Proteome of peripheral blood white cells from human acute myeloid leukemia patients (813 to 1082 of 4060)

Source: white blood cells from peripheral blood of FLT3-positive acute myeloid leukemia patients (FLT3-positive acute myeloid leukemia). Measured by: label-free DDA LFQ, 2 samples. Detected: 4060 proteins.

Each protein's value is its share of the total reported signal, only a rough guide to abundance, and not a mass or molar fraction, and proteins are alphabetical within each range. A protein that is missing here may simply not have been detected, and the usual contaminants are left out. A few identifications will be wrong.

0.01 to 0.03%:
  Acetyl-CoA acetyltransferase, cytosolic (ACAT2) [Q9BWD1]
  Cytoplasmic aconitate hydratase (ACO1) [P21399]
  Beta-centractin (ACTR1B) [P42025]
  Adenylosuccinate lyase (ADSL) [P30566]
  Mitochondrial inner membrane m-AAA protease component AFG3L2 (AFG3L2) [Q9Y4W6]
  Aminoacyl tRNA synthase complex-interacting multifunctional protein 1 (AIMP1) [Q12904]
  AP-2 complex subunit alpha-1 (AP2A1) [O95782]
  Amyloid beta A4 precursor protein-binding family B member 1-interacting protein (APBB1IP) [Q7Z5R6]
  Acylamino-acid-releasing enzyme (APEH) [P13798]
  DCC-interacting protein 13-alpha (APPL1) [Q9UKG1]
  Coatomer subunit delta (ARCN1) [P48444]
  Rho GTPase-activating protein 4 (ARHGAP4) [P98171]
  AT-rich interactive domain-containing protein 1A (ARID1A) [O14497]
  ADP-ribosylation factor-like protein 8A (ARL8A) [Q96BM9]
  ATPase family AAA domain-containing protein 3A (ATAD3A/ATAD3B) [Q9NVI7]
  Endoplasmic reticulum transmembrane helix translocase (ATP13A1) [Q9HD20]
  Sarcoplasmic/endoplasmic reticulum calcium ATPase 2 (ATP2A2) [P16615]
  ATP synthase F(0) complex subunit e, mitochondrial (ATP5ME) [P56385]
  B-cell receptor-associated protein 31 (BCAP31) [P51572]
  Branched-chain-amino-acid aminotransferase, mitochondrial (BCAT2) [O15382]
  Bridging integrator 2 (BIN2) [Q9UBW5]
  Caprin-1 (CAPRIN1) [Q14444]
  Carbonyl reductase [NADPH] 1 (CBR1) [P16152]
  Chromobox protein homolog 5 (CBX5) [P45973]
  Hsp90 co-chaperone Cdc37 (CDC37) [Q16543]
  Cyclin-dependent kinase 6 (CDK6) [Q00534]
  CDGSH iron-sulfur domain-containing protein 1 (CISD1) [Q9NZ45]
  Chloride intracellular channel protein 4 (CLIC4) [Q9Y696]
  Clathrin interactor 1 (CLINT1) [Q14677]
  Coatomer subunit epsilon (COPE) [O14579]
  Coatomer subunit gamma-1 (COPG1) [Q9Y678]
  COP9 signalosome complex subunit 2 (COPS2) [P61201]
  COP9 signalosome complex subunit 6 (COPS6) [Q7L5N1]
  Ubiquinone biosynthesis monooxygenase COQ6, mitochondrial (COQ6) [Q9Y2Z9]
  Coronin-1B (CORO1B) [Q9BR76]
  Coronin-1C (CORO1C) [Q9ULV4]
  Copine-1 (CPNE1) [Q99829]
  Oxygen-dependent coproporphyrinogen-III oxidase, mitochondrial (CPOX) [P36551]
  Carnitine O-palmitoyltransferase 2, mitochondrial (CPT2) [P23786]
  Probable serine carboxypeptidase CPVL (CPVL) [Q9H3G5]
  Cysteine-rich protein 2 (CRIP2) [P52943]
  Crk-like protein (CRKL) [P46109]
  Lysosomal protective protein (CTSA) [P10619]
  Cathepsin Z (CTSZ) [Q9UBR2]
  Cytochrome b5 type B (CYB5B) [O43169]
  Cytoplasmic FMR1-interacting protein 1 (CYFIP1) [Q7L576]
  CXXC motif containing zinc binding protein (CZIB) [Q9NWV4]
  Dynactin subunit 2 (DCTN2) [Q13561]
  ATP-dependent RNA helicase DDX18 (DDX18) [Q9NVP1]
  Nucleolar RNA helicase 2 (DDX21) [Q9NR30]
  ATP-dependent RNA helicase DDX42 (DDX42) [Q86XP3]
  Probable ATP-dependent RNA helicase DDX46 (DDX46) [Q7L014]
  Aspartyl aminopeptidase (DNPEP) [Q9ULA0]
  Zinc finger protein ubi-d4 (DPF2) [Q92785]
  Dipeptidyl peptidase 2 (DPP7) [Q9UHL4]
  Thymidylate kinase (DTYMK) [P23919]
  Cytoplasmic dynein 1 intermediate chain 2 (DYNC1I2) [Q13409]
  EF-hand domain-containing protein D2 (EFHD2) [Q96C19]
  EH domain-containing protein 1 (EHD1) [Q9H4M9]
  Eukaryotic translation initiation factor 1 (EIF1/EIF1B) [P41567]
  Eukaryotic translation initiation factor 3 subunit D (EIF3D) [O15371]
  Eukaryotic translation initiation factor 3 subunit E (EIF3E) [P60228]
  Eukaryotic translation initiation factor 3 subunit G (EIF3G) [O75821]
  Eukaryotic translation initiation factor 3 subunit H (EIF3H) [O15372]
  Eukaryotic translation initiation factor 3 subunit I (EIF3I) [Q13347]
  Eukaryotic translation initiation factor 3 subunit K (EIF3K) [Q9UBQ5]
  Eukaryotic translation initiation factor 3 subunit L (EIF3L) [Q9Y262]
  Eukaryotic translation initiation factor 5 (EIF5) [P55010]
  Endoplasmic reticulum-Golgi intermediate compartment protein 1 (ERGIC1) [Q969X5]
  Erlin-1 (ERLIN1) [O75477]
  ERO1-like protein alpha (ERO1A) [Q96HE7]
  Endoplasmic reticulum resident protein 44 (ERP44) [Q9BS26]
  Constitutive coactivator of PPAR-gamma-like protein 1 (FAM120A) [Q9NZB2]
  Protein FAM98B (FAM98B) [Q52LJ0]
  Farnesyl pyrophosphate synthase (FDPS) [P14324]
  Protein flightless-1 homolog (FLII) [Q13045]
  Filamin-B (FLNB) [O75369]
  Far upstream element-binding protein 3 (FUBP3) [Q96I24]
  Lysosomal alpha-glucosidase (GAA) [P10253]
  H/ACA ribonucleoprotein complex subunit 1 (GAR1) [Q9NY12]
  Gamma-glutamylcyclotransferase (GGCT) [O75223]
  Gamma-glutamyl hydrolase (GGH) [Q92820]
  Glutaredoxin-1 (GLRX) [P35754]
  Glutaminase kidney isoform, mitochondrial (GLS) [O94925]
  GDP-mannose 4,6 dehydratase (GMDS) [O60547]
  Guanine nucleotide-binding protein G(I)/G(S)/G(T) subunit beta-1 (GNB1) [P62873]
  Golgin subfamily A member 3 (GOLGA3) [Q08378]
  Growth factor receptor-bound protein 2 (GRB2) [P62993]
  Histone H1.10 (H1-10) [Q92522]
  Histone deacetylase 2 (HDAC2) [Q92769]
  Beta-hexosaminidase subunit alpha (HEXA) [P06865]
  3-hydroxyisobutyrate dehydrogenase, mitochondrial (HIBADH) [P31937]
  3-hydroxyisobutyryl-CoA hydrolase, mitochondrial (HIBCH) [Q6NVY1]
  HLA class I histocompatibility antigen, B alpha chain (HLA-B) [P01889]
  HLA class II histocompatibility antigen, DR alpha chain (HLA-DRA) [P01903]
  HLA class II histocompatibility antigen, DRB1 beta chain (HLA-DRB1) [P01911]
  Hydroxymethylglutaryl-CoA lyase, mitochondrial (HMGCL) [P35914]
  Estradiol 17-beta-dehydrogenase 11 (HSD17B11) [Q8NBQ5]
  Very-long-chain 3-oxoacyl-CoA reductase (HSD17B12) [Q53GQ0]
  17S U2 SnRNP complex component HTATSF1 (HTATSF1) [O43719]
  Scaffold protein ILK (ILK) [Q13418]
  Interferon regulatory factor 2-binding protein 2 (IRF2BP2) [Q7Z5L9]
  Inosine triphosphate pyrophosphatase (ITPA) [Q9BY32]
  Lysine-specific histone demethylase 1A (KDM1A) [O60341]
  Kinesin-1 heavy chain (KIF5B) [P33176]
  Importin subunit alpha-3 (KPNA4) [O00629]
  Lysosome-associated membrane glycoprotein 2 (LAMP2) [P13473]
  Ragulator complex protein LAMTOR5 (LAMTOR5) [O43504]
  Galectin-3-binding protein (LGALS3BP) [Q08380]
  Galectin-9 (LGALS9) [O00182]
  DNA ligase 3 (LIG3) [P49916]
  Lysophosphatidylcholine acyltransferase 2 (LPCAT2) [Q7L5N7]
  U6 snRNA-associated Sm-like protein LSm2 (LSM2) [Q9Y333]
  U6 snRNA-associated Sm-like protein LSm3 (LSM3) [P62310]
  Mitogen-activated protein kinase 14 (MAPK14) [B4E0K5]
  MAP kinase-activated protein kinase 3 (MAPKAPK3) [Q16644]
  Microtubule-associated protein RP/EB family member 2 (MAPRE2) [Q15555]
  Muscleblind-like protein 1 (MBNL1) [Q9NR56]
  Methylcrotonoyl-CoA carboxylase subunit alpha, mitochondrial (MCCC1) [Q96RQ3]
  Malignant T-cell-amplified sequence 1 (MCTS1) [Q9ULC4]
  Mannose-6-phosphate isomerase (MPI) [P34949]
  3-mercaptopyruvate sulfurtransferase (MPST) [P25325]
  DNA mismatch repair protein Msh2 (MSH2) [P43246]
  S-methyl-5'-thioadenosine phosphorylase (MTAP) [Q13126]
  Myb-binding protein 1A (MYBBP1A) [Q9BQG0]
  Myeloid-derived growth factor (MYDGF) [Q969H8]
  Marginal zone B- and B1-cell-specific protein (MZB1) [Q8WU39]
  Nascent polypeptide-associated complex subunit alpha (NACA) [Q13765]
  NEDD8-activating enzyme E1 regulatory subunit (NAE1) [Q13564]
  Nicotinamide phosphoribosyltransferase (NAMPT) [P43490]
  Nucleosome assembly protein 1-like 1 (NAP1L1) [P55209]
  RNA cytidine acetyltransferase (NAT10) [Q9H0A0]
  NAD(P)H-hydrate epimerase (NAXE) [Q8NCW5]
  Nuclear cap-binding protein subunit 1 (NCBP1) [Q09161]
  Protein NDRG1 (NDRG1) [Q92597]
  NADH dehydrogenase [ubiquinone] 1 alpha subcomplex subunit 10, mitochondrial (NDUFA10) [O95299]
  Cytochrome c oxidase subunit NDUFA4 (NDUFA4) [O00483]
  NADH dehydrogenase [ubiquinone] 1 alpha subcomplex subunit 5 (NDUFA5) [Q16718]
  NADH dehydrogenase [ubiquinone] 1 alpha subcomplex subunit 9, mitochondrial (NDUFA9) [Q16795]
  NADH dehydrogenase [ubiquinone] 1 beta subcomplex subunit 4 (NDUFB4) [O95168]
  NADH dehydrogenase [ubiquinone] flavoprotein 2, mitochondrial (NDUFV2) [E7EPT4]
  Protein NipSnap homolog 2 (NIPSNAP2) [O75323]
  Nucleolar and coiled-body phosphoprotein 1 (NOLC1) [Q14978]
  NPC intracellular cholesterol transporter 2 (NPC2) [P61916]
  Vesicle-fusing ATPase (NSF) [P46459]
  NSFL1 cofactor p47 (NSFL1C) [Q9UNZ2]
  Nuclear pore complex protein Nup155 (NUP155) [O75694]
  Nuclear pore complex protein Nup205 (NUP205) [Q92621]
  Nuclear pore complex protein Nup50 (NUP50) [Q9UKX7]
  Nuclear pore complex protein Nup93 (NUP93) [Q8N1F7]
  Nuclear pore complex protein Nup98-Nup96 (NUP98) [P52948]
  2-oxoglutarate dehydrogenase complex component E1 (OGDH) [Q02218]
  Platelet-activating factor acetylhydrolase IB subunit beta (PAFAH1B1) [P43034]
  Platelet-activating factor acetylhydrolase IB subunit alpha1 (PAFAH1B3) [Q15102]
  Bifunctional 3'-phosphoadenosine 5'-phosphosulfate synthase 1 (PAPSS1) [O43252]
  Propionyl-CoA carboxylase alpha chain, mitochondrial (PCCA) [P05165]
  Programmed cell death protein 6 (PDCD6) [O75340]
  ATP-dependent 6-phosphofructokinase, platelet type (PFKP) [Q01813]
  1-phosphatidylinositol 3-phosphate 5-kinase (PIKFYVE) [Q9Y2I7]
  Pleiotropic regulator 1 (PLRG1) [O43660]
  Pinin (PNN) [Q9H307]
  DNA-directed RNA polymerase I subunit RPA1 (POLR1A) [O95602]
  DNA-directed RNA polymerase II subunit RPB1 (POLR2A) [P24928]
  Peptidyl-prolyl cis-trans isomerase F, mitochondrial (PPIF) [P30405]
  Peptidyl-prolyl cis-trans isomerase-like 1 (PPIL1) [Q9Y3C6]
  Protein phosphatase 1G (PPM1G) [O15355]
  Protein phosphatase 1 regulatory subunit 7 (PPP1R7) [Q15435]
  cAMP-dependent protein kinase catalytic subunit beta (PRKACB) [P22694]
  Pre-mRNA-processing factor 40 homolog A (PRPF40A) [O75400]
  Ribose-phosphate pyrophosphokinase 1 (PRPS1/PRPS1L1) [P60891]
  Proteasome subunit alpha type-2 (PSMA2) [P25787]
  Proteasome subunit beta type-4 (PSMB4) [P28070]
  26S proteasome regulatory subunit 7 (PSMC2) [P35998]
  26S proteasome regulatory subunit 6A (PSMC3) [P17980]
  26S proteasome non-ATPase regulatory subunit 1 (PSMD1) [Q99460]
  26S proteasome non-ATPase regulatory subunit 14 (PSMD14) [O00487]
  26S proteasome non-ATPase regulatory subunit 4 (PSMD4) [P55036]
  26S proteasome non-ATPase regulatory subunit 5 (PSMD5) [Q16401]
  26S proteasome non-ATPase regulatory subunit 7 (PSMD7) [P51665]
  Proteasome activator complex subunit 3 (PSME3) [P61289]
  Serine/threonine-protein phosphatase 2A activator (PTPA) [Q15257]
  Glutamine--tRNA ligase (QARS1) [P47897]
  UV excision repair protein RAD23 homolog B (RAD23B) [P54727]
  mRNA export factor RAE1 (RAE1) [P78406]
  Ras-related protein Ral-A (RALA) [P11233]
  Ran GTPase-activating protein 1 (RANGAP1) [P46060]
  Arginine--tRNA ligase, cytoplasmic (RARS1) [P54136]
  RNA-binding protein 12 (RBM12) [Q9NTZ6]
  RNA-binding protein 4 (RBM4) [Q9BWF3]
  RNA-binding protein 8A (RBM8A) [Q9Y5S9]
  RNA-binding protein with serine-rich domain 1 (RNPS1) [Q15287]
  RNA-binding protein RO60 (RO60) [P10155]
  Replication protein A 14 kDa subunit (RPA3) [P35244]
  Large ribosomal subunit protein uL13 (RPL13A) [P40429]
  Large ribosomal subunit protein eL20 (RPL18A) [Q02543]
  Large ribosomal subunit protein uL3 (RPL3) [P39023]
  Large ribosomal subunit protein uL29 (RPL35) [P42766]
  Large ribosomal subunit protein P1 (RPLP1) [P05386]
  Small ribosomal subunit protein eS10 (RPS10/RPS10P5) [P46783]
  Small ribosomal subunit protein eS17 (RPS17) [P08708]
  Small ribosomal subunit protein eS25 (RPS25) [P62851]
  Small ribosomal subunit protein eS27 (RPS27) [P42677]
  Small ribosomal subunit protein eS7 (RPS7) [P62081]
  Ribosomal L1 domain-containing protein 1 (RSL1D1) [O76021]
  Protein S100-A10 (S100A10) [P60903]
  SUMO-activating enzyme subunit 1 (SAE1) [Q9UBE0]
  Sec1 family domain-containing protein 1 (SCFD1) [Q8WVM8]
  Sterol carrier protein 2 (SCP2) [P22307]
  Succinate dehydrogenase [ubiquinone] iron-sulfur subunit, mitochondrial (SDHB) [P21912]
  Protein SEC13 homolog (SEC13) [P55735]
  Protein transport protein Sec23A (SEC23A) [Q15436]
  Protein transport protein Sec24C (SEC24C) [P53992]
  Protein transport protein Sec31A (SEC31A) [O94979]
  Septin-11 (SEPTIN11) [Q9NVA2]
  Septin-9 (SEPTIN9) [Q9UHD8]
  Serpin B6 (SERPINB6) [P35237]
  Splicing factor 3A subunit 2 (SF3A2) [Q15428]
  Mitochondrial 2-oxoglutarate/malate carrier protein (SLC25A11) [Q02978]
  Mitochondrial carnitine/acylcarnitine carrier protein (SLC25A20) [O43772]
  ADP/ATP translocase 2 (SLC25A5) [P05141]
  SRA stem-loop-interacting RNA-binding protein, mitochondrial (SLIRP) [Q9GZT3]
  U1 small nuclear ribonucleoprotein C (SNRPC) [P09234]
  Sorting nexin-6 (SNX6) [Q9UNH7]
  Sulfide:quinone oxidoreductase, mitochondrial (SQOR) [Q9Y6N5]
  Signal recognition particle subunit SRP72 (SRP72) [O76094]
  Signal recognition particle receptor subunit beta (SRPRB) [Q9Y5M8]
  Serine/arginine-rich splicing factor 11 (SRSF11) [Q05519]
  Serine/arginine-rich splicing factor 2 (SRSF2) [Q01130]
  Serine/arginine-rich splicing factor 9 (SRSF9) [Q13242]
  Stabilin-1 (STAB1) [Q9NY15]
  Serine/threonine-protein kinase 10 (STK10) [O94804]
  Serine/threonine-protein kinase 26 (STK26) [Q9P289]
  Serine-threonine kinase receptor-associated protein (STRAP) [Q9Y3F4]
  Dolichyl-diphosphooligosaccharide--protein glycosyltransferase subunit STT3A (STT3A) [P46977]
  Dolichyl-diphosphooligosaccharide--protein glycosyltransferase subunit STT3B (STT3B) [Q8TCJ2]
  Succinate--CoA ligase [ADP-forming] subunit beta, mitochondrial (SUCLA2) [Q9P2R7]
  Protein SGT1 homolog (SUGT1) [Q9Y2Z0]
  Tyrosine-protein kinase SYK (SYK) [P43405]
  Treacle protein (TCOF1) [Q13428]
  Thymocyte nuclear protein 1 (THYN1) [Q9P016]
  Transmembrane emp24 domain-containing protein 7 (TMED7/TICAM2) [Q9Y3B3]
  Transmembrane emp24 domain-containing protein 9 (TMED9) [Q9BVK6]
  TP53-binding protein 1 (TP53BP1) [Q12888]
  Tropomyosin beta chain (TPM2) [P07951]
  Transformer-2 protein homolog beta (TRA2B) [P62995]
  Thiosulfate sulfurtransferase (TST) [Q16762]
  Titin (TTN) [Q8WZ42]
  Tubulin beta-6 chain (TUBB6) [Q9BUF5]
  Thioredoxin domain-containing protein 17 (TXNDC17) [Q9BRA2]
  NEDD8-activating enzyme E1 catalytic subunit (UBA3) [Q8TBC4]
  Ubiquitin-like modifier-activating enzyme 6 (UBA6) [A0AVT1]
  Ubiquitin-conjugating enzyme E2 D3 (UBE2D3/UBE2D2) [P61077]
  Ubiquitin-conjugating enzyme E2 variant 1 (UBE2V1) [Q13404]
  Ubiquitin-like domain-containing CTD phosphatase 1 (UBLCP1) [Q8WVY7]
  Ubiquitin carboxyl-terminal hydrolase isozyme L3 (UCHL3) [P15374]
  Protein unc-13 homolog D (UNC13D) [Q70J99]
  Cytochrome b-c1 complex subunit 7 (UQCRB) [P14927]
  Cytochrome b-c1 complex subunit Rieske, mitochondrial (UQCRFS1/UQCRFS1P1) [P47985]
  Uroporphyrinogen decarboxylase (UROD) [P06132]
  Vesicle-associated membrane protein 8 (VAMP8) [Q9BV40]
  Intermembrane lipid transfer protein VPS13C (VPS13C) [Q709C8]
  Vacuolar protein sorting-associated protein 29 (VPS29) [Q9UBQ0]
  WASH complex subunit 3 (WASHC3) [Q9Y3C0]
  WD repeat-containing protein 82 (WDR82) [Q6UXN9]
  ATPase WRNIP1 (WRNIP1) [Q96S55]
  YLP motif-containing protein 1 (YLPM1) [P49750]
  Zinc finger CCCH domain-containing protein 4 (ZC3H4) [Q9UPT8]
  Zinc finger CCCH-type antiviral protein 1 (ZC3HAV1) [Q7Z2W4]
  Zinc finger RNA-binding protein (ZFR) [Q96KR1]
  Zinc finger protein 22 (ZNF22) [P17026]